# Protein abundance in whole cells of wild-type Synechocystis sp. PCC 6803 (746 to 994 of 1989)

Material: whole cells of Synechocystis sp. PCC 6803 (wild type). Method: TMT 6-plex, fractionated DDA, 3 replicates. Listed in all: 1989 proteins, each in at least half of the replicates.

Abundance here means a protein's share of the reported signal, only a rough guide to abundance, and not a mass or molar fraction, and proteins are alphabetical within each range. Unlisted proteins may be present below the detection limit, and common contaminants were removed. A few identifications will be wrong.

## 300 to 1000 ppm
• Magnesium-chelatase subunit ChlD (chlD)
• Probable ATP-dependent Clp protease proteolytic subunit 3 (clpP3)
• ATP-dependent Clp protease ATP-binding subunit ClpX (clpX)
• Phycocyanobilin lyase subunit alpha (cpcE)
• Cyanophycinase (cphB)
• Cysteine synthase (cysK)
• Drug sensory protein A (dspA)
• D-aminoacyl-tRNA deacylase (dtd3)
• Methionyl-tRNA formyltransferase (fmt)
• Fumarate hydratase class II (fumC)
• Ferric uptake regulation protein (fur)
• Glycine dehydrogenase (decarboxylating) (gcvP)
• Glutamyl-tRNA reductase (hemA)
• Protein IcfG (icfG)
• Lipid-A-disaccharide synthase (lpxB)
• UDP-3-O-acyl-N-acetylglucosamine deacetylase (lpxC)
• Malate dehydrogenase (mdh)
• Methionine--tRNA ligase (metG)
• UDP-N-acetylmuramate--L-alanine ligase (murC)
• DNA mismatch repair protein MutS (mutS)
• Pyridoxine/pyridoxamine 5'-phosphate oxidase (pdxH)
• Cytochrome b6 (petB)
• Deoxyribodipyrimidine photo-lyase (phrA)
• Peptide chain release factor 3 (prfC)
• Glutamate 5-kinase (proB)
• Ribose-phosphate pyrophosphokinase (prs)
• Amidophosphoribosyltransferase (purF)
• N5-carboxyaminoimidazole ribonucleotide synthase (purK)
• Pyruvate kinase 1 (pyk1)
• Orotate phosphoribosyltransferase (pyrE)
• Riboflavin biosynthesis protein RibBA (ribBA)
• Ribonuclease HI (rnhA)
• Ribulose-phosphate 3-epimerase (rpe)
• Small ribosomal subunit protein uS19 (rpsS)
• RNA polymerase sigma factor SigA (sigA)
• carotene isomerase (sll0033)
• positive phototaxis protein, two-component response regulator CheY subfamily (sll0039)
• sucrose phosphate synthase (sll0045)
• biotin carboxylase (sll0053)
• Sll0096 protein (sll0096)
• aminopeptidase P (sll0136)
• Putative ORF1 (sll0175)
• Uncharacterized ABC transporter ATP-binding protein sll0182 (sll0182)
• glucose-1-phosphate thymidylyltransferase (sll0207)
• amino-acid ABC transporter binding protein (sll0224)
• UDP-glucose 4-epimerase (sll0244)
• unknown protein (sll0267)
• Sll0272 protein (sll0272)
• probable ribonuclease D (sll0320)
• unknown protein (sll0321)
• Sll0381 protein (sll0381)
• Sll0414 protein (sll0414)
• Sll0524 protein (sll0524)
• Sll0585 protein (sll0585)
• unknown protein (sll0588)
• Deaminated glutathione amidase (sll0601)
• two-component response regulator OmpR subfamily (sll0649)
• Sll0740 protein (sll0740)
• Sll0858 protein (sll0858)
• Sll0994 protein (sll0994)
• Putative ammonium transporter sll1017 (sll1017)
• Sll1049 protein (sll1049)
• Sll1053 protein (sll1053)
• cation-transporting ATPase PacL (sll1076)
• putative diaphorase subunit of the bidirectional hydrogenase (sll1220)
• A-adding tRNA nucleotidyltransferase (sll1253)
• unknown protein (sll1272)
• two-component response regulator CheY subfamily (sll1292)
• Universal stress protein Sll1388 (sll1388)
• Sll1446 protein (sll1446)
• ABC-transporter membrane fusion protein (sll1481)
• unknown protein (sll1665)
• unknown protein (sll1873)
• Sll1979 protein (sll1979)
• two-component response regulator (sll5059)
• unknown protein (sll7062)
• unknown protein (slr0023)
• Slr0038 protein (slr0038)
• periplasmic beta-type carbonic anhydrase (slr0051)
• Iron-sulfur cluster assembly SufBD family protein slr0076 (slr0076)
• unknown protein (slr0111)
• unknown protein (slr0151)
• Thioredoxin-like protein slr0233 (slr0233)
• unknown protein (slr0333)
• probable oxidoreductase (slr0338)
• Slr0440 protein (slr0440)
• conserved component of ABC transporter for natural amino acids (slr0467)
• unknown protein (slr0468)
• cobalamin synthesis protein cobW homolog (slr0502)
• similar to alpha-L-arabinofuranosidase B (slr0518)
• Thylakoid membrane protein slr0575 (slr0575)
• 47 kD protein (slr0609)
• Slr0650 protein (slr0650)
• Slr0656 protein (slr0656)
• unknown protein (slr0719)
• Slr0806 protein (slr0806)
• Slr0882 protein (slr0882)
• periplasmic protein, function unknown (slr0924)
• probable UDP-N-acetylmuramyl tripeptide synthetase (slr0938)
• Slr0990 protein (slr0990)
• unknown protein (slr1033)
• magnesium protoporphyrin IX chelatase subunit H (slr1055)
• unknown protein (slr1071)
• Slr1100 protein (slr1100)
• similar to ankyrin (slr1109)
• Slr1116 protein (slr1116)
• Slr1122 protein (slr1122)
• phosphate-binding periplasmic protein precursor (PBP) (slr1247)
• Uncharacterized protein slr1261 (slr1261)
• probable porin (slr1272)
• unknown protein (slr1407)
• fructokinase (slr1448)
• Slr1470 protein (slr1470)
• unknown protein (slr1552)
• unknown protein (slr1571)
• Slr1590 protein (slr1590)
• pleiotropic regulatory protein homolog (slr1666)
• N-acetylmuramoyl-L-alanine amidase, periplasmic protein (slr1744)
• Uncharacterized protein slr1819 (slr1819)
• two-component system response regulator OmpR subfamily (slr1837)
• periplasmic sugar-binding protein of ABC transporter (slr1897)
• two-component response regulator NarL subfamily (slr1909)
• two-component hybrid sensor and regulator (slr1983)
• Slr2025 protein (slr2025)
• similar to mannose-1-phosphate guanylyltransferase (slr2074)
• Slr2101 protein (slr2101)
• Slr2125 protein (slr2125)
• Slr5023 protein (slr5023)
• type I site-specific deoxyribonuclease (slr6097)
• Slr8030 protein (slr8030)
• unknown protein (slr9201)
• hypothetical protein (sml0011)
• Probable guanosine-3',5'-bis(diphosphate) 3'-pyrophosphohydrolase (spoT)
• hypothetical protein (ssl1377)
• UPF0367 protein ssl1972 (ssl1972)
• Threonine synthase (thrC)
• Photosystem I assembly protein Ycf3 (ycf3)

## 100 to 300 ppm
• 3-dehydroquinate synthase (aroB)
• Bacterial ferritin (bfrA)
• Carboxysome assembly protein CcmN (ccmN)
• Chromophore lyase CpcS/CpeS 1 (cpcS1)
• Chromophore lyase CpcS/CpeS 2 (cpcS2)
• Phytochrome-like protein cph2 (cph2)
• Phosphoadenosine 5'-phosphosulfate reductase (cysH)
• Putative dihydroflavonol 4-reductase (dfrA)
• 3-hydroxyacyl-[acyl-carrier-protein] dehydratase FabZ (fabZ)
• Protein FLAP1 homolog A (flpA)
• Glucosylglycerol-phosphate synthase (ggpS)
• Putative serine protease HhoA (hhoA)
• Imidazole glycerol phosphate synthase subunit HisF (hisF)
• Histidine--tRNA ligase (hisS)
• 3-isopropylmalate dehydratase small subunit (leuD)
• Peptide methionine sulfoxide reductase MsrA 1 (msrA1)
• Glutamine-dependent NAD(+) synthetase (nadE)
• Demethylphylloquinone reductase NdbB (ndbB)
• Low-affinity Na(+)/H(+) antiporter NhaS1 (nhaS1)
• High-affinity Na(+)/H(+) antiporter NhaS3 (nhaS3)
• Nitrate import ATP-binding protein NrtC (nrtC)
• 3-methyl-2-oxobutanoate hydroxymethyltransferase (panB)
• Photosystem II extrinsic protein U (psbU)
• N5-carboxyaminoimidazole ribonucleotide mutase (purE)
• Formate-dependent phosphoribosylglycinamide formyltransferase (purT)
• Probable dihydroorotase-like protein (pyrC')
• DNA repair protein RecN (recN)
• Riboflavin biosynthesis protein RibD (ribD)
• Large ribosomal subunit protein uL29 (rpmC)
• Adaptive-response sensory kinase SasA (sasA)
• Protein translocase subunit SecY (secY)
• periplasmic protein, putative polar amino acid transport system substrate-binding protein (sll0064)
• Sll0072 protein (sll0072)
• Sll0149 protein (sll0149)
• UPF0045 protein sll0230 (sll0230)
• unknown protein (sll0236)
• unknown protein (sll0237)
• UPF0053 protein sll0260 (sll0260)
• unknown protein (sll0293)
• Sll0301 protein (sll0301)
• urea transport system ATP-binding protein (sll0374)
• glycolate oxidase subunit GlcD (sll0404)
• Putative esterase sll0410 (sll0410)
• Uncharacterized ABC transporter ATP-binding protein sll0415 (sll0415)
• unknown protein (sll0443)
• Sll0497 protein (sll0497)
• unknown protein (sll0508)
• Sll0577 protein (sll0577)
• Sll0752 protein (sll0752)
• Sll0804 protein (sll0804)
• CysQ protein homolog (sll0895)
• two-component response regulator NarL subfamily (sll0921)
• Sll1064 protein (sll1064)
• Sll1188 protein (sll1188)
• hypothetical protein YCF39 (sll1218)
• unknown protein (sll1268)
• Probable ketose 3-epimerase (sll1304)
• probable hydrolase (sll1305)
• phosphoglycolate phosphatase (sll1349)
• Sll1367 protein (sll1367)
• periplasmic protein, function unknown (sll1380)
• Sll1399 protein (sll1399)
• twitching mobility protein (sll1533)
• glutathione S-transferase (sll1545)
• Uncharacterized protein sll1735 (sll1735)
• beta-carotene ketolase (slr0088)
• peptidylprolyl isomerase (slr0208)
• Ribosome biogenesis GTPase A (slr0267)
• putative alpha-mannosidase (slr0323)
• CinA-like protein (slr0427)
• probable transglycosylase (slr0534)
• similar to GDP-fucose synthetase (slr0583)
• probable D-alanyl-D-alanine carboxypeptidase (slr0646)
• Slr0765 protein (slr0765)
• MoxR protein homolog (slr0835)
• unknown protein (slr0912)
• two-component response regulator CheY subfamily (slr1042)
• putative TatA protein (slr1046)
• hypothetical protein (slr1047)
• probable glycosyltransferase (slr1063)
• GDP-D-mannose dehydratase (slr1072)
• Slr1104 protein (slr1104)
• Slr1207 protein (slr1207)
• two-component response regulator (slr1305)
• two-component hybrid sensor and regulator (slr1324)
• phytochrome-like protein, two-component sensor histidine kinase (slr1393)
• similar to MorR protein (slr1416)
• probable sugar kinase (slr1420)
• Slr1438 protein (slr1438)
• Slr1444 protein (slr1444)
• 2-hydroxyacid dehydrogenase homolog (slr1556)
• unknown protein (slr1618)
• Slr1659 protein (slr1659)
• unknown protein (slr1681)
• expression activator appA homolog (slr1694)
• Slr1753 protein (slr1753)
• probable hydrolase, periplasmic protein (slr1772)
• Slr1799 protein (slr1799)
• Slr1818 protein (slr1818)
• carboxymuconolactone decarboxylase (slr1853)
• D-alanyl-D-alanine carboxypeptidase, periplasmic protein (slr1924)
• two-component response regulator CheY subfamily (slr2024)
• Slr2060 protein (slr2060)
• Slr2070 protein (slr2070)
• Slr5058 protein (slr5058)
• Slr7060 protein (slr7060)
• Serine/threonine-protein kinase F (spkF)
• unknown protein (ssl6035)
• Probable glutaredoxin ssr2061 (ssr2061)
• Inositol-1-monophosphatase (suhB)
• 5'-nucleotidase SurE (surE)
• Urease subunit beta (ureB)